**IGHG3 (IgG heavy chian constant region) in Sus scrofa**

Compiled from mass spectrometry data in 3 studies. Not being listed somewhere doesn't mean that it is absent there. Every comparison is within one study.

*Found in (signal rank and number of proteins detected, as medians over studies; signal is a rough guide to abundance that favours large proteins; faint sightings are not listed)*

blood plasma  rank 61 of 1000 (1 study)
pancreas  rank 180 of 6900 (1 study)
vocal fold  rank 250 of 1600 (1 study)
small intestine submucosa  rank 510 of 1300 (1 study)

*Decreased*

decellularized extracellular matrix from pig vocal fold vs native vocal fold tissue of pig; decellularized vs native tissue: 6.6x (n=6)